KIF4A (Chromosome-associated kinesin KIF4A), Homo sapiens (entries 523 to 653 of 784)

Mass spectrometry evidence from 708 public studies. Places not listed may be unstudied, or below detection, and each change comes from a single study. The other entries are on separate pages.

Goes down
human HMC3 microglial cells | Torin2 (24 h) vs DMSO | 1.9x (n=3)
human Hs578T breast cancer cells | CD44 siRNA knockdown vs control | 1.7x (n=3)
human HT-1080 fibrosarcoma cells | miR-940 overexpression vs control pre-miR transfection | 2.5x (n=4)
human HT29 colorectal cancer cells | PHD2 and GSTP1 double knockout vs control | 1.9x (n=3)
human hTERT RPE-1 retinal pigment epithelial cells | ionizing radiation-induced senescence vs proliferating cells | 9.8x (n=4)
human Huh7.5 hepatoma cells transduced with lentivirus | dengue virus 2 infection vs mock, in empty-vector control cells | 1.8x (n=5)
NP-40-insoluble fraction of human IMR90 lung fibroblasts | replicative senescent vs proliferative | 3.3x (n=4)
NP-40-insoluble fraction of human IMR90 lung fibroblasts | replicative senescent vs proliferative, both ATP-supplemented | 3.3x (n=4)
NP-40-soluble fraction of human IMR90 lung fibroblasts | replicative senescent vs proliferative | 2.7x (n=4)
NP-40-soluble fraction of human IMR90 lung fibroblasts | replicative senescent vs proliferative, both ATP-supplemented | 3.1x (n=4)
total lysate of human IMR90 lung fibroblasts | replicative senescent vs proliferative | 2.6x (n=4)
proliferative early-passage human IMR90 lung fibroblasts | Inflachromene (5 days) vs untreated | quantified only in untreated (n=3)
proliferative early-passage human IMR90 lung fibroblasts | DMAG-17 (3 days) vs untreated | 2x (n=3)
proliferative early-passage human IMR90 lung fibroblasts | serum starvation (0.01% FBS, 1 day) vs complete medium | 13x (n=3)
proliferative early-passage human IMR90 lung fibroblasts | hydrogen peroxide (2 h, lysed 24 h later) vs untreated | 2.6x (n=3)
human IMR90 lung fibroblasts | replicative senescence vs proliferative cells | 2.1x (n=4)
human IMR90 lung fibroblasts | replicative senescence vs proliferative | 1.5x (n=4)
human IMR90 lung fibroblasts | replicative senescence vs proliferative, both treated with 8 uM Bortezomib for 4 h | 1.5x (n=4)
induced hepatocytes differentiated from human iPSCs in culture vs human induced pluripotent stem cells | induced hepatocytes vs iPSCs, both control | quantified only in iPSC control (n=5)
human hiPSC-derived Ngn2-induced neurons vs human hiPSCs | Ngn2-induced neurons (18 days) vs hiPSCs | 3.3x (n=2)
H9 human embryonic stem cells differentiating into induced neurons by NGN2 induction | day 8 vs day 0 of neuronal differentiation | 1.4x (n=2)
H9 human embryonic stem cells differentiating into induced neurons by NGN2 induction | day 10 vs day 0 of neuronal differentiation | 1.4x (n=2)
H9 human embryonic stem cells differentiating into induced neurons by NGN2 induction | day 12 vs day 0 of neuronal differentiation | 1.5x (n=2)
human iPSC-derived NGN2-induced glial-free excitatory neurons (igNeurons) differentiated from iPSCs | 9 days of differentiation vs undifferentiated iPSCs | quantified only in iPSC day 0 (n=3)
human iPSC-derived NGN2-induced glial-free excitatory neurons (igNeurons) differentiated from iPSCs | day 40 neurons vs undifferentiated iPSCs | quantified only in iPSC day 0 (n=3)
human iPSC-derived cells carrying doxycycline-inducible NGN2, cultured feeder-free | day 7 of neuronal induction vs undifferentiated iPSCs | 19x (n=3)
human iPSC-derived cells carrying doxycycline-inducible NGN2, cultured feeder-free | day 14 of neuronal induction vs undifferentiated iPSCs | 3.3x (n=3)
human iPSC-derived cardiomyocytes | day 60 vs day 5 of maturation, wild type | 73x (n=3)
human iPSC-derived cardiomyocytes | day 60 vs day 5 of maturation, cTnC D65A mutant | 6x (n=3)
human induced pluripotent stem cells differentiated into keratinocytes in culture | day 17 of differentiation vs day 0 | 4.8x (n=5)
human KOLF2.1J iPSCs differentiated into neurons in culture | day 7 of neuronal differentiation vs undifferentiated iPSCs | 5.3x (n=5)
human KOLF2.1J iPSCs differentiated into neurons in culture | day 10 of neuronal differentiation vs undifferentiated iPSCs | 7.9x (n=5)
human KOLF2.1J iPSCs differentiated into neurons in culture | day 14 of neuronal differentiation vs undifferentiated iPSCs | 9.7x (n=5)
human KOLF2.1J iPSCs differentiated into neurons in culture | day 21 of neuronal differentiation vs undifferentiated iPSCs | 5.3x (n=5)
human KOLF2.1J iPSCs differentiated into neurons in culture | day 28 of neuronal differentiation vs undifferentiated iPSCs | 7.2x (n=5)
human NGN3-inducible iPSC-derived neurons (NGN3m line) differentiated in culture | day 5 vs day 0 of doxycycline-induced NGN3 differentiation | 3.5x (n=3)
human NGN3-inducible iPSC-derived neurons (NGN3m line) differentiated in culture | day 5 vs day 3 of doxycycline-induced NGN3 differentiation | 3x (n=3)
human jejunal enteroids derived from adult stem cells | apical-out suspension culture vs Matrigel culture, both in differentiation medium for 6 days | quantified only in Matrigel enteroids (n=4)
human K562 cells with SNORD127 gene inactivated | PMA vs untreated, in SNORD127-inactivated cells | 2.5x (n=3)
human K562 cells with SNORD98 gene inactivated | PMA vs untreated, in SNORD98-inactivated cells | 2.1x (n=4)
human K562 cells with SNORD91A gene inactivated | PMA vs untreated, in SNORD91A-inactivated cells | 3.2x (n=4)
NP-40-soluble proteins of human K562 cells | heat shock (0 h recovery) vs mock shock | 2.3x (n=3)
NP-40-soluble proteins of human K562 cells | heat shock (1 h recovery) vs mock shock | 1.9x (n=3)
NP-40-soluble proteins of human K562 cells | heat shock (2 h recovery) vs mock shock | 1.9x (n=3)
NP-40-soluble proteins of human K562 cells | heat shock (3 h recovery) vs mock shock | 1.7x (n=3)
human K562 chronic myeloid leukemia cells and their imatinib-resistant derivative ImR | imatinib-resistant ImR vs parental K562, both drug-free | 1.5x (n=4)
human imatinib-resistant ImR K562 cells transduced with shRNA | LIN28A shRNA knockdown vs scrambled shRNA | 1.4x (n=3)
immortalized human KM155C25 skeletal muscle satellite cells | differentiation day 1 (24 h) vs proliferating myoblasts (day -1) | 1.9x (n=3)
immortalized human KM155C25 skeletal muscle satellite cells | differentiation day 2 (48 h) vs proliferating myoblasts (day -1) | 3.3x (n=3)
immortalized human KM155C25 skeletal muscle satellite cells | differentiation day 3 (72 h) vs proliferating myoblasts (day -1) | 4x (n=3)
immortalized human KM155C25 skeletal muscle satellite cells | differentiation day 4 (96 h) vs proliferating myoblasts (day -1) | 4.1x (n=3)
human LNCaP cells | compound T (48 h) vs DMSO | 1.9x (n=3)
human LUHMES cells differentiated towards neurons in culture | day 15 of differentiation vs day 0, wild type | 3.8x (n=3)
human MCF-7 breast cancer cells | FGF4 (24 h) vs control | 1.6x (n=3)
human MCF7 breast cancer cells | STARD7 shRNA knockdown vs control shRNA | 2.3x (n=3)
human MDA-MB-231 breast cancer cells | CD44 siRNA knockdown vs control | 1.6x (n=3)
human MDA-MB-231 breast cancer cells | palbociclib (7 days) vs DMSO, in serum-containing medium | 3.6x (n=2)
human MDA-MB-231 breast cancer cells | palbociclib (7 days) vs DMSO, serum-free medium for the last 24 h | 3.4x (n=3)
human MDA-MB-435 cells | CPYPP (10 µM, 24 h) vs untreated | 1.5x (n=2)
Mel-167 circulating melanoma tumor cell line with doxycycline-inducible CTTN shRNA | doxycycline-induced CTTN knockdown vs uninduced | 2.6x (n=3)
human mesenchymal stem cells during induced adipogenic differentiation | day 2 vs day 0 of adipogenic induction, no inhibitor | 4.1x (n=3)
human MIA PaCa-2 pancreatic cancer cells | JPH203 vs untreated | 1.3x (n=3)
human MM.1S multiple myeloma cells | palbociclib (24 h) vs DMSO | 1.6x (n=2)
human MM.1S multiple myeloma cells | YKL-06-102 (24 h) vs DMSO | 1.4x (n=2)
human MO3.13 oligodendroglial cell line | PMA vs untreated | 1.6x (n=3)
human MOLM-14 acute myeloid leukemia cells | 100 nM crenolanib vs DMSO control | 1.3x (n=3)
human MOLM-14 acute myeloid leukemia cells | crenolanib plus HPI-1 combination vs DMSO control | 1.7x (n=3)
extracellular vesicles secreted by human MOLM-14 acute myeloid leukemia cells | 100 nM crenolanib vs DMSO control | 2.7x (n=3)
extracellular vesicles secreted by human MOLM-14 acute myeloid leukemia cells | 10 nM crenolanib plus 50 nM HPI-1 vs DMSO control | 2x (n=3)
human NB1 neuroblastoma cells | ALKAL2 with lorlatinib vs ALKAL2 alone, 24 h | 1.3x (n=2)
human NCI-H1944 lung adenocarcinoma cells | IFN-γ (48 h) vs no IFN-γ, both with PTP4A1 siRNA | 1.4x (n=3)
human NCI-H1975 lung carcinoma cells | TGF-beta (24 h) vs unstimulated | quantified only in H1975 unstimulated (n=3)
human OMM2.5 uveal melanoma cells expressing Cas9 with a doxycycline-inducible CDS2 sgRNA | doxycycline-induced CDS2 knockout vs DMSO vehicle | 3.2x (n=3)
human high-grade serous ovarian cancer cells | MEK inhibitor (72 h) vs DMSO | 1.7x (n=3)
human PANC-1 pancreatic cancer cells | RMC-7977 (24 h) vs DMSO | 1.6x (n=3)
human PANC-1 pancreatic cancer cells | RMC-7977 (168 h) vs DMSO | 2.8x (n=3)
human pancreatic ductal adenocarcinoma cells | sotorasib (5 days) vs DMSO | 2x (n=3)
human pancreatic ductal adenocarcinoma cells | JWJ-01-306 (5 days) vs DMSO | 1.6x (n=3)
pancreatic cells differentiated in vitro from human embryonic stem cell line HUES8 | day 59 duct-like organoids vs day 13 pancreatic progenitors | 2.2x (n=3)
human PC3 cells | compound T (48 h) vs DMSO | 3.2x (n=3)
human ReNcell neural stem cells differentiated into neurons | day 3 vs day 0 of neuronal induction, 2D culture | 4.2x (n=2)
human ReNcell neural stem cells differentiated into neurons | day 8 vs day 0 of neuronal induction, 2D culture | 4.4x (n=2)
human ReNcell neural stem cells differentiated into neurons | day 18 vs day 0 of neuronal induction, 2D culture | 3.3x (n=2)
human ReNcell neural stem cells differentiated into neurons | day 3 vs day 0 of neuronal induction, 3D culture | 1.6x (n=2)
human SH-SY5Y neuroblastoma cells | FT671 vs DMSO, undifferentiated | 1.7x (n=3)
human SH-SY5Y neuroblastoma cells | differentiation for 10 days vs undifferentiated, wild type | 14x (n=3)
human SKBR3 cells | 10-fold excess cysteine vs complete medium (24 h) | 1.7x (n=3)
patient-derived SU-DIPGXIII diffuse midline glioma cells | FB23-2 (8 µM, 24 h) vs DMSO | 3x (n=3)
human SW1222 colorectal cancer cells | hypoxia vs normoxia, both at pH 6.4 | 1.9x (n=3)
human SW1222 colorectal cancer cells | acidic pH 6.4 vs pH 7.4, both in hypoxia | 1.8x (n=3)
intact dorsal forebrain-enriched telencephalic organoids grown from human H9 embryonic stem cells | day 60 vs day 40 | 1.5x (n=3)
intact dorsal forebrain-enriched telencephalic organoids grown from human H9 embryonic stem cells | day 90 vs day 60 | 1.4x (n=3)
PMA-differentiated human THP-1 macrophages vs human THP-1 cells | PMA-differentiated M0 macrophages vs undifferentiated THP-1 monocytes | quantified only in THP-1 monocytes (n=3)
human U2OS osteosarcoma cells | Nutlin-3a (24 h) vs DMSO, in parental cells | 1.9x (n=10)
human U2OS osteosarcoma cells | Nutlin-3a (24 h) vs DMSO, in RFX7 knock-out cells | 2x (n=10)
human VL-17A cells (HepG2 derivative overexpressing alcohol dehydrogenase and CYP2E1) | 100 mM ethanol for 48 h vs untreated | 2x (n=5)
human WaGa Merkel cell carcinoma cells | TA shRNA knockdown vs no knockdown, both with doxycycline for 9 days | quantified only in control (n=3)
human WERI-RB1 retinoblastoma cells | etoposide-resistant WERI-ETOR vs parental WERI-RB1 | 2.8x (n=5)
human WI-38 fibroblast cells | aging vs control | 16x

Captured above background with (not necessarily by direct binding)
RIME pull-downs from human 42D enzalutamide-resistant prostate cancer cells | ARNTL pull-down vs IgG, enzalutamide-resistant 42D cells | 9.6x (n=4)
streptavidin pull-downs of biotinylated proteins from human A549 cells expressing BRD9-TurboID vs streptavidin pull-downs of biotinylated proteins from human A549 cells expressing mCherry-TurboID | BRD9-TurboID vs mCherry-TurboID control | 7.9x (n=3)
streptavidin pull-downs of biotinylated proteins from human AD-293 cells transiently expressing BirA* fusions, grown with biotin | BirA*-TLK2 pull-down vs BirA* alone | 2.7x (n=9)
BioID streptavidin pull-downs of BirA*-ARGLU1 from human Flp-In T-REx 293 cells vs streptavidin pull-downs of BirA* control from human Flp-In T-REx 293 cells | BirA*-ARGLU1 pull-down vs BirA* alone, both vehicle-treated | 110x (n=2)
BioID proximity-labeling pull-downs from human Flp-In T-REx 293 cells | BirA-ADAR1 p110 vs BirA-GFP, untreated | quantified only in p110 untreated (n=3)
BioID proximity-labeling pull-downs from human Flp-In T-REx 293 cells | BirA-ADAR1 p110 vs BirA-GFP, both interferon alpha 2a treated | quantified only in p110 IFN (n=3)
BioID proximity-labeling pull-downs from human Flp-In T-REx 293 cells | BirA-ADAR1 p110 EAA mutant vs BirA-GFP, untreated | quantified only in p110 EAA untreated (n=3)
BioID proximity-labeling pull-downs from human Flp-In T-REx 293 cells | BirA-ADAR1 p110 EAA mutant vs BirA-GFP, both interferon alpha 2a treated | quantified only in p110 EAA IFN (n=3)
biotinylated DNA pull-downs from nuclear extracts of human glioblastoma stem cells | IQGAP3 promoter region 1 DNA pull-down vs control pull-down | 11x (n=2)
biotinylated DNA pull-downs from nuclear extracts of human glioblastoma stem cells | IQGAP3 promoter region 2 DNA pull-down vs control pull-down | 13x (n=2)
streptavidin pull-downs of biotinylated proteins from human HAP1 cells | TurboID-PARP7 pull-down vs parental cells without TurboID | 30x (n=3)
anti-HA pull-downs from formaldehyde-crosslinked human HAP1 cells | SRBD1-HA pull-down vs parental cells without HA tag | 2.5x (n=4)
nascent DNA iPOND pull-downs from human HCT116 cells | EdU-biotin nascent DNA pull-down vs no biotin-azide control | quantified only in untreated (n=3)
streptavidin pull-downs from human HEK293 cells | EHMT2-BirA*Flag pull-down vs BirA*Flag alone | 12x (n=3)
streptavidin pull-downs from human HEK293 cells | BirA*Flag-tLT330 pull-down vs BirA*Flag alone | 3.2x (n=3)
streptavidin pull-downs from human HEK293 cells | tLT330-BirA*Flag pull-down vs BirA*Flag alone | 3.6x (n=3)
streptavidin pull-downs from human HEK-293 cells expressing AP-ubiquitin and BirA constructs | BirA-RAD18 vs BirA control, both UV-exposed with biotin | 2.5x (n=3)
GFP-Trap pull-downs from nuclear-enriched extracts of human HEK293 Flp-In T-REx cells | eGFP-FAN1 pull-down vs parental cells without GFP-FAN1 | 6.9x (n=4)
human HEK293T cells, nucleus proximity-labeling samples | BmTyr with Cu labeling vs untransfected | 3.5x (n=3)
streptavidin pull-downs from human 293T cells expressing TurboID | TurboID-FOXD1 pull-down vs TurboID alone | 4.4x (n=3)
streptavidin pull-downs from human 293T cells expressing TurboID | TurboID-FOXI1 pull-down vs TurboID alone | 4.9x (n=3)
streptavidin pull-downs from human 293T cells expressing TurboID | TurboID-FOXL1 pull-down vs TurboID alone | 4.1x (n=3)
streptavidin pull-downs from human 293T cells expressing TurboID | TurboID-FOXN4 pull-down vs TurboID alone | 15x (n=3)
streptavidin-bead pull-downs from human HEK293T cell lysate | chromatosome (unmodified H1.2) pull-down vs empty beads | 8.9x (n=3)
streptavidin pull-downs of biotinylated proteins from human HEK293T cells expressing miniTurbo fusions | MAFG miniTurbo pull-down (DMSO) vs NLS-miniTurbo control | 6.8x (n=2)
RIME pull-downs from human LNCaP prostate cancer cells | ARNTL pull-down vs IgG, cells in FBS | 5.3x (n=4)
RIME pull-downs from human OCI-Ly7 lymphoma cells | anti-PCGF6 pull-down vs rabbit IgG, DMSO-treated cells | 2.2x (n=4)
EdU-labelled nascent chromatin captured by iPOC from human U2OS cells | EdU-labelled nascent chromatin capture vs no-EdU control | 3.3x (n=6)
anti-GFP pull-downs from human U2OS cells | GFP-TPX2 pull-down vs GFP alone | quantified only in GFP-TPX2 (n=3)
streptavidin pull-downs from human U2OS Flp-In T-REx cells expressing TurboID fusions, induced with tetracycline for 24 h | TurboID-Δ133p53α pull-down vs TurboID alone | 2.8x (n=3)
streptavidin pull-downs from human U2OS Flp-In T-REx cells expressing TurboID fusions, induced with tetracycline for 24 h | TurboID-Δ40p53α pull-down vs TurboID alone | 5.6x (n=3)
RIME chromatin pull-downs from human VCaP cells | AR pull-down vs normal rabbit serum control pull-down, both with DHT for 2 h | quantified only in AR DMSO DHT (n=3)